ppfr-4, Serine/threonine-protein phosphatase 4 regulatory subunit ppfr-4, Caenorhabditis elegans

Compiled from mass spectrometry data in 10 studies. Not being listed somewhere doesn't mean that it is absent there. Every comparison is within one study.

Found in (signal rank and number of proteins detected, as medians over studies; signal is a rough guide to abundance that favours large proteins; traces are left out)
* whole organism [no. 2700 of 5100 (3 studies, 2400 to 3600)]
* whole body [no. 2900 of 5700 (2 studies, 2600 to 3200)]
* whole animal [no. 2800 of 5200 (2 studies, 2700 to 3000)]
* young adult [no. 3600 of 5400 (1 study)]
* L4 larva [no. 3900 of 6000 (1 study)]

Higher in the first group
* added Sip1 vs no added chaperone — soluble fraction of lysate from non-synchronized hsp-17 deletion Caenorhabditis elegans heated at 37 °C — 1.6x (n=4)